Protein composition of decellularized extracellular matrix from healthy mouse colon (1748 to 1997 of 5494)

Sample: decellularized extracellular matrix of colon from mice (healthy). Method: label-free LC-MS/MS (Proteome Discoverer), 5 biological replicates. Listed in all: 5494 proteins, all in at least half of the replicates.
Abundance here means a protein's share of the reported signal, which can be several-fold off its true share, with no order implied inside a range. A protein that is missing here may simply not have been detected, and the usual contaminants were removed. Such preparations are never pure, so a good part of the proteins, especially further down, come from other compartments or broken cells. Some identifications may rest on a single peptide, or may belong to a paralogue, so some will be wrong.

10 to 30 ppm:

| Gene | Protein | Usual location |
| --- | --- | --- |
| Abca9 | ATP-binding cassette sub-family A member 9 | membrane |
| Acsl1 | Long-chain-fatty-acid--CoA ligase 1 | mitochondrion and peroxisome |
| Adam10 | Disintegrin and metalloproteinase domain-containing protein 10 | cell membrane and Golgi |
| Adap2 | Arf-GAP with dual PH domain-containing protein 2 | cytoplasm and cell membrane |
| Adar | Double-stranded RNA-specific adenosine deaminase | cytoplasm and nucleus |
| Adgre5 | Adhesion G protein-coupled receptor E5 | cell membrane and secreted |
| Aifm1 | Apoptosis-inducing factor 1, mitochondrial | mitochondrion and cytoplasm |
| Aifm2 | Ferroptosis suppressor protein 1 | lipid droplet and cell membrane |
| Ak4 | Adenylate kinase 4, mitochondrial | mitochondrion |
| Ankib1 | Ankyrin repeat and IBR domain-containing protein 1 |  |
| Appl1 | DCC-interacting protein 13-alpha | early endosome membrane and nucleus |
| Arhgap27 | Rho GTPase-activating protein 27 | cytoplasm and membrane |
| Armcx2 | Armadillo repeat-containing X-linked protein 2 | mitochondrion |
| Arpc4 | Actin-related protein 2/3 complex subunit 4 | cytoplasm and cytoskeleton |
| Arpc5 | Actin-related protein 2/3 complex subunit 5 | cytoplasm and cytoskeleton |
| Atp1b1 | Sodium/potassium-transporting ATPase subunit beta-1 | cell membrane and apical cell membrane |
| Atp5po | ATP synthase peripheral stalk subunit OSCP, mitochondrial | mitochondrion |
| Bag6 | Large proline-rich protein BAG6 | cytoplasm and cytosol |
| Baz1b | Tyrosine-protein kinase BAZ1B | nucleus |
| Bcam | Basal cell adhesion molecule | cell membrane |
| Bckdha | 2-oxoisovalerate dehydrogenase subunit alpha, mitochondrial | mitochondrion |
| Bicd2 | Protein bicaudal D homolog 2 | Golgi and cytoplasm |
| Camk2a | Calcium/calmodulin-dependent protein kinase type II subunit alpha | cytoplasm and synapse |
| Cbx3 | Chromobox protein homolog 3 | nucleus |
| Ccdc88a | Girdin | cell membrane and cytoplasm |
| Ccl6 | C-C motif chemokine 6 | secreted |
| Ccn5 | CCN family member 5 | secreted |
| Cdc16 | Cell division cycle protein 16 homolog |  |
| Cdc42bpg | Serine/threonine-protein kinase MRCK gamma | cytoplasm |
| Cep128 | Centrosomal protein of 128 kDa | cytoplasm and cytoskeleton |
| Cfap43 | Cilia- and flagella-associated protein 43 | cell projection and cilium |
| Cic | Protein capicua homolog | nucleus |
| Ckb | Creatine kinase B-type | cytoplasm and cytosol |
| Clasp2 | CLIP-associating protein 2 | cytoplasm and cytoskeleton |
| Cmtr1 | Cap-specific mRNA (nucleoside-2'-O-)-methyltransferase 1 | nucleus |
| Cnot9 | CCR4-NOT transcription complex subunit 9 | nucleus and cytoplasm |
| Cog1 | Conserved oligomeric Golgi complex subunit 1 | Golgi |
| Cog7 | Conserved oligomeric Golgi complex subunit 7 | Golgi |
| Col16a1 | Collagen alpha-1(XVI) chain | secreted and extracellular space |
| Col7a1 | Collagen alpha-1(VII) chain | secreted and extracellular space |
| Comtd1 | Catechol O-methyltransferase domain-containing protein 1 | membrane |
| Cox4i1 | Cytochrome c oxidase subunit 4 isoform 1, mitochondrial | mitochondrion |
| Cpe | Carboxypeptidase E | cytoplasmic vesicle and secretory vesicle |
| Cracr2b | EF-hand calcium-binding domain-containing protein 4A |  |
| Crkl | Crk-like protein |  |
| Cse1l | Exportin-2 | cytoplasm and nucleus |
| Csnk1d | Casein kinase I isoform delta | cytoplasm and nucleus |
| Ctsz | Cathepsin Z | lysosome |
| Cwc15 | Spliceosome-associated protein CWC15 homolog | nucleus |
| Cyp2d11 | Cytochrome P450 2D11 | endoplasmic reticulum and microsome membrane |
| Ddx20 | Probable ATP-dependent RNA helicase DDX20 | cytoplasm and nucleus |
| Def6 | Differentially expressed in FDCP 6 | cytoplasm and cell membrane |
| Dennd5a | DENN domain-containing protein 5A | Golgi |
| Dhcr7 | 7-dehydrocholesterol reductase | endoplasmic reticulum |
| Dlst | Dihydrolipoyllysine-residue succinyltransferase component of 2-oxoglutarate dehydrogenase complex, mitochondrial | mitochondrion and nucleus |
| Dnajb11 | DnaJ homolog subfamily B member 11 | endoplasmic reticulum |
| Dnajc10 | DnaJ homolog subfamily C member 10 | endoplasmic reticulum |
| Dnajc7 | DnaJ homolog subfamily C member 7 | cytoplasm and nucleus |
| Dnmbp | Dynamin-binding protein | cytoplasm and Golgi |
| Dok3 | Docking protein 3 | cytoplasm and cell membrane |
| Dync2h1 | Cytoplasmic dynein 2 heavy chain 1 | cytoplasm and cytoskeleton |
| Edem3 | ER degradation-enhancing alpha-mannosidase-like protein 3 | endoplasmic reticulum |
| Eif2d | Eukaryotic translation initiation factor 2D | cytoplasm |
| Eif5b | Eukaryotic translation initiation factor 5B | cytoplasm |
| Erbb2 | Receptor tyrosine-protein kinase erbB-2 | cell membrane and cell projection |
| Etf1 | Eukaryotic peptide chain release factor subunit 1 | cytoplasm |
| Exoc5 | Exocyst complex component 5 | cytoplasm and midbody |
| Exoc8 | Exocyst complex component 8 | cytoplasm and perinuclear region |
| Fam135a | Protein FAM135A |  |
| Fem1aa | Protein fem-1 homolog A-A | mitochondrion and cytoplasm |
| Fermt3 | Fermitin family homolog 3 | cell projection and podosome |
| Fkbp4 | Peptidyl-prolyl cis-trans isomerase FKBP4 | cytoplasm and cytosol |
| Fmr1 | Fragile X messenger ribonucleoprotein 1 | cytoplasm and cytoplasmic ribonucleoprotein granule |
| Fry | Protein furry homolog | cytoplasm and cytoskeleton |
| Ftl1 | Ferritin light chain 1 | cytoplasm and cytoplasmic vesicle |
| Ftsj3 | pre-rRNA 2'-O-ribose RNA methyltransferase FTSJ3 | nucleus and nucleolus |
| Fxr2 | RNA-binding protein FXR2 | cytoplasm and cytoplasmic ribonucleoprotein granule |
| Gabpa | GA-binding protein alpha chain | nucleus |
| Gars1 | Glycine--tRNA ligase | cytoplasm and mitochondrion |
| Golga5 | Golgin subfamily A member 5 | Golgi |
| Gpd1l | Glycerol-3-phosphate dehydrogenase 1-like protein | cytoplasm |
| Gphn | Gephyrin | postsynaptic cell membrane and cell membrane |
| Gpx2 | Glutathione peroxidase 2 | cytoplasm and cytosol |
| Gsdmd | Gasdermin-D | cytoplasm and cytosol |
| Gsk3a | Glycogen synthase kinase-3 alpha |  |
| Gtpbp1 | GTP-binding protein 1 | cytoplasm |
| Hacd3 | Very-long-chain (3R)-3-hydroxyacyl-CoA dehydratase 3 | endoplasmic reticulum |
| Hdac5 | Histone deacetylase 5 | nucleus and cytoplasm |
| Hmgcl | Hydroxymethylglutaryl-CoA lyase, mitochondrial | mitochondrion and peroxisome |
| Hsd17b11 | Estradiol 17-beta-dehydrogenase 11 | endoplasmic reticulum and lipid droplet |
| Hspb8 | Heat shock protein beta-8 | cytoplasm and nucleus |
| Ift27 | Intraflagellar transport protein 27 homolog | cell projection and cilium |
| Irf4 | Interferon regulatory factor 4 | nucleus and cytoplasm |
| Itga5 | Integrin alpha-5 | cell membrane and cell junction |
| Itgax | Integrin alpha-X | membrane |
| Itgb2 | Integrin beta-2 | cell membrane and membrane raft |
| Itpr3 | Inositol 1,4,5-trisphosphate-gated calcium channel ITPR3 | endoplasmic reticulum and cytoplasmic vesicle |
| Itpripl2 | Inositol 1,4,5-trisphosphate receptor-interacting protein-like 2 | membrane |
| Jak3 | Tyrosine-protein kinase JAK3 | endomembrane system and cytoplasm |
| Kctd13 | BTB/POZ domain-containing adapter for CUL3-mediated RhoA degradation protein 1 | nucleus |
| Lancl1 | Glutathione S-transferase LANCL1 | cytoplasm and cell membrane |
| Larp1 | La-related protein 1 | cytoplasm and cytoplasmic granule |
| Larp4 | La-related protein 4 | cytoplasm and stress granule |
| Lca5 | Lebercilin | cytoplasm and cytoskeleton |
| Ldha | L-lactate dehydrogenase A chain | cytoplasm |
| Lemd2 | LEM domain-containing protein 2 | nucleus and cytoplasm |
| Lemd3 | Inner nuclear membrane protein Man1 | nucleus |
| Limk1 | LIM domain kinase 1 | cytoplasm and nucleus |
| Llgl1 | Lethal(2) giant larvae protein homolog 1 | early endosome membrane and Golgi |
| Lmcd1 | LIM and cysteine-rich domains protein 1 | cytoplasm and nucleus |
| Luc7l3 | Luc7-like protein 3 | nucleus |
| Mafk | Transcription factor MafK | nucleus |
| Map4k1 | Mitogen-activated protein kinase kinase kinase kinase 1 |  |
| Mbd1 | Methyl-CpG-binding domain protein 1 | nucleus and chromosome |
| Mccc1 | Methylcrotonoyl-CoA carboxylase subunit alpha, mitochondrial | mitochondrion |
| Mcf2l | Guanine nucleotide exchange factor DBS | cytoplasm and cell membrane |
| Mcm4 | DNA replication licensing factor MCM4 | nucleus and chromosome |
| Mepce | 7SK snRNA methylphosphate capping enzyme | nucleus |
| Micu1 | Calcium uptake protein 1, mitochondrial | mitochondrion |
| Mid1 | E3 ubiquitin-protein ligase Midline-1 | cytoplasm and cytoskeleton |
| Misp | Mitotic interactor and substrate of PLK1 | cell junction and focal adhesion |
| Mogs | Mannosyl-oligosaccharide glucosidase | endoplasmic reticulum |
| Mpp7 | MAGUK p55 subfamily member 7 | membrane and lateral cell membrane |
| Mrc1 | Macrophage mannose receptor 1 | endosome membrane and cell membrane |
| Mrpl16 | Large ribosomal subunit protein uL16m | mitochondrion |
| Mrpl21 | Large ribosomal subunit protein bL21m | mitochondrion |
| Mrpl22 | Large ribosomal subunit protein uL22m | mitochondrion |
| Mrpl23 | Large ribosomal subunit protein uL23m | mitochondrion |
| Mrpl44 | Large ribosomal subunit protein mL44 | mitochondrion |
| Mrps22 | Small ribosomal subunit protein mS22 | mitochondrion |
| Mst1r | Macrophage-stimulating protein receptor | membrane |
| Mtcl2 | Microtubule cross-linking factor 2 | secreted and cytoplasm |
| Myd88 | Myeloid differentiation primary response protein MyD88 | cytoplasm and nucleus |
| Myzap | Myocardial zonula adherens protein | cytoplasm and cytoskeleton |
| Naa40 | N-alpha-acetyltransferase 40 | cytoplasm and nucleus |
| Nap1l1 | Nucleosome assembly protein 1-like 1 | nucleus and cytoplasm |
| Nckap1 | Nck-associated protein 1 | cell membrane and cell projection |
| Ncor2 | Nuclear receptor corepressor 2 | nucleus |
| Ndufa4 | Cytochrome c oxidase subunit NDUFA4 | mitochondrion |
| Ndufa5 | NADH dehydrogenase [ubiquinone] 1 alpha subcomplex subunit 5 | mitochondrion |
| Ndufa8 | NADH dehydrogenase [ubiquinone] 1 alpha subcomplex subunit 8 | mitochondrion |
| Ndufs3 | NADH dehydrogenase [ubiquinone] iron-sulfur protein 3, mitochondrial | mitochondrion |
| Ndufv2 | NADH dehydrogenase [ubiquinone] flavoprotein 2, mitochondrial | mitochondrion |
| Nfatc4 | Nuclear factor of activated T-cells, cytoplasmic 4 | cytoplasm and nucleus |
| Nfkbid | NF-kappa-B inhibitor delta | nucleus |
| Nipsnap2 | Protein NipSnap homolog 2 | mitochondrion and cytoplasm |
| Nsun2 | RNA cytosine C(5)-methyltransferase NSUN2 | nucleus and nucleolus |
| Ntpcr | Cancer-related nucleoside-triphosphatase homolog |  |
| Nudcd3 | NudC domain-containing protein 3 |  |
| Nup93 | Nuclear pore complex protein Nup93 | nucleus and nuclear pore complex |
| Ogfr | Opioid growth factor receptor | cytoplasm and nucleus |
| Osgep | tRNA N6-adenosine threonylcarbamoyltransferase | cytoplasm and nucleus |
| Pam | Peptidyl-glycine alpha-amidating monooxygenase | cytoplasmic vesicle and secretory vesicle membrane |
| Pc | Pyruvate carboxylase, mitochondrial | mitochondrion |
| Pde1b | Dual specificity calcium/calmodulin-dependent 3',5'-cyclic nucleotide phosphodiesterase 1B | cytoplasm and cytosol |
| Pde4dip | Myomegalin | cytoplasm and cytoskeleton |
| Pelp1 | Proline-, glutamic acid- and leucine-rich protein 1 | nucleus and nucleolus |
| Pes1 | Pescadillo homolog | nucleus and nucleolus |
| Pikfyve | 1-phosphatidylinositol 3-phosphate 5-kinase | endosome membrane and early endosome membrane |
| Pip4p1 | Type 1 phosphatidylinositol 4,5-bisphosphate 4-phosphatase | late endosome membrane and lysosome |
| Plcd3 | 1-phosphatidylinositol 4,5-bisphosphate phosphodiesterase delta-3 | membrane and cytoplasm |
| Plek | Pleckstrin |  |
| Plekho2 | Pleckstrin homology domain-containing family O member 2 |  |
| Pnn | Pinin | nucleus and cell junction |
| Pold1 | DNA polymerase delta catalytic subunit | nucleus |
| Ppp1r21 | Protein phosphatase 1 regulatory subunit 21 | early endosome |
| Ppp2r1a | Serine/threonine-protein phosphatase 2A 65 kDa regulatory subunit A alpha isoform | cytoplasm and nucleus |
| Ppp3ca | Protein phosphatase 3 catalytic subunit alpha | cytoplasm and cell membrane |
| Ppp6r3 | Serine/threonine-protein phosphatase 6 regulatory subunit 3 | cytoplasm and nucleus |
| Prkaa2 | 5'-AMP-activated protein kinase catalytic subunit alpha-2 | cytoplasm and nucleus |
| Prkab1 | 5'-AMP-activated protein kinase subunit beta-1 |  |
| Prkch | Protein kinase C eta type | cytoplasm |
| Prr14 | Proline-rich protein 14 | chromosome and nucleus |
| Psma5 | Proteasome subunit alpha type-5 | cytoplasm and nucleus |
| Ptgr1 | Prostaglandin reductase 1 | cytoplasm |
| Rab19 | Ras-related protein Rab-19 | cell membrane |
| Rab24 | Ras-related protein Rab-24 | cytoplasm and cytosol |
| Rab2b | Ras-related protein Rab-2B | cell membrane and endoplasmic reticulum |
| Rab30 | Ras-related protein Rab-30 | membrane and Golgi |
| Rab3b | Ras-related protein Rab-3B | cell membrane and Golgi |
| Rab4b | Ras-related protein Rab-4B | cell membrane and early endosome membrane |
| Rad21 | Double-strand-break repair protein rad21 homolog | nucleus and chromosome |
| Rap2b | Ras-related protein Rap-2b | recycling endosome membrane |
| Rapgef2 | Rap guanine nucleotide exchange factor 2 | cytoplasm and perinuclear region |
| Rbbp7 | Histone-binding protein RBBP7 | nucleus |
| Rbm10 | RNA-binding protein 10 | nucleus |
| Rbm25 | RNA-binding protein 25 | nucleus and cytoplasm |
| Rcn2 | Reticulocalbin-2 | endoplasmic reticulum |
| Rdh11 | Retinol dehydrogenase 11 | endoplasmic reticulum |
| Rngtt | mRNA-capping enzyme | nucleus |
| Rufy2 | RUN and FYVE domain-containing protein 2 | nucleus |
| Sacm1l | Phosphatidylinositol-3-phosphatase SAC1 | endoplasmic reticulum and Golgi |
| Sbf1 | Myotubularin-related protein 5 | cytoplasm and perinuclear region |
| Setd2 | Histone-lysine N-methyltransferase SETD2 | nucleus and chromosome |
| Sh3d19 | SH3 domain-containing protein 19 | cytoplasm |
| Sh3glb1 | Endophilin-B1 | cytoplasm and Golgi |
| Sh3pxd2a | SH3 and PX domain-containing protein 2A | cytoplasm and cell projection |
| Sla | Src-like-adapter | cytoplasm and endosome |
| Slc25a1 | Tricarboxylate transport protein, mitochondrial | mitochondrion |
| Slc25a11 | Mitochondrial 2-oxoglutarate/malate carrier protein | mitochondrion |
| Smad1 | Mothers against decapentaplegic homolog 1 | cytoplasm and nucleus |
| Smap2 | Stromal membrane-associated protein 2 | cytoplasm |
| Snrnp200 | U5 small nuclear ribonucleoprotein 200 kDa helicase | nucleus |
| Sntb1 | Beta-1-syntrophin | cell membrane and sarcolemma |
| Sntg1 | Gamma-1-syntrophin | cytoplasm and cytoskeleton |
| Snu13 | NHP2-like protein 1 | nucleus and nucleolus |
| Sparcl1 | SPARC-like protein 1 | secreted and extracellular space |
| Spcs3 | Signal peptidase complex subunit 3 | endoplasmic reticulum |
| Sptlc2 | Serine palmitoyltransferase 2 | endoplasmic reticulum |
| Stambp | STAM-binding protein | nucleus and membrane |
| Steap3 | Metalloreductase STEAP3 | endosome membrane |
| Stim1 | Stromal interaction molecule 1 | cell membrane and endoplasmic reticulum |
| Stk26 | Serine/threonine-protein kinase 26 | cytoplasm and Golgi |
| Stn1 | CST complex subunit STN1 | nucleus and chromosome |
| Stx5 | Syntaxin-5 | endoplasmic reticulum and Golgi |
| Supt5h | Transcription elongation factor SPT5 | nucleus |
| Tagln2 | Transgelin-2 |  |
| Tax1bp1 | Tax1-binding protein 1 homolog | cytoplasm and mitochondrion |
| Tbc1d9b | TBC1 domain family member 9B | membrane |
| Tbl1x | F-box-like/WD repeat-containing protein TBL1X | nucleus |
| Tent5c | Terminal nucleotidyltransferase 5C | nucleus and cytoplasm |
| Tmem214 | Transmembrane protein 214 | endoplasmic reticulum |
| Tnfaip8l2 | Tumor necrosis factor alpha-induced protein 8-like protein 2 | cytoplasm and nucleus |
| Tpm3 | Tropomyosin alpha-3 chain | cytoplasm and cytoskeleton |
| Tpm4 | Tropomyosin alpha-4 chain | cytoplasm and cytoskeleton |
| Traf5 | TNF receptor-associated factor 5 | cytoplasm and cytosol |
| Trim24 | Transcription intermediary factor 1-alpha | nucleus and cytoplasm |
| Trim26 | Tripartite motif-containing protein 26 | cytoplasm and nucleus |
| Trim32 | E3 ubiquitin-protein ligase TRIM32 | cytoplasm |
| Trim33 | E3 ubiquitin-protein ligase TRIM33 | nucleus |
| Trpm1 | Transient receptor potential cation channel subfamily M member 1 | cell membrane and endoplasmic reticulum |
| Ttc28 | Tetratricopeptide repeat protein 28 | cytoplasm and cytoskeleton |
| Tubb2b | Tubulin beta-2B chain | cytoplasm and cytoskeleton |
| Tyw1 | S-adenosyl-L-methionine-dependent tRNA 4-demethylwyosine synthase TYW1 |  |
| Ube3a | Ubiquitin-protein ligase E3A | cytoplasm and nucleus |
| Uhrf1 | E3 ubiquitin-protein ligase UHRF1 | nucleus |
| Uhrf2 | E3 ubiquitin-protein ligase UHRF2 | nucleus and chromosome |
| Uprt | Uracil phosphoribosyltransferase homolog | cytoplasm and nucleus |
| Use1 | Vesicle transport protein USE1 | endoplasmic reticulum |
| Vps11 | Vacuolar protein sorting-associated protein 11 homolog | late endosome membrane and lysosome |
| Vps16 | Vacuolar protein sorting-associated protein 16 homolog | late endosome membrane and lysosome |
| Wdr12 | Ribosome biogenesis protein WDR12 | nucleus and nucleolus |
| Wdr26 | WD repeat-containing protein 26 | cytoplasm and nucleus |
| Wipi2 | WD repeat domain phosphoinositide-interacting protein 2 | preautophagosomal structure membrane |
| Xiap | E3 ubiquitin-protein ligase XIAP | cytoplasm and nucleus |
| Xpo1 | Exportin-1 | cytoplasm and nucleus |
| Zfp62 | Zinc finger protein 62 | nucleus |
| Zfp91 | E3 ubiquitin-protein ligase ZFP91 | nucleus |
| Zmym2 | Zinc finger MYM-type protein 2 | nucleus |
| Znf740 | Zinc finger protein 740 | nucleus |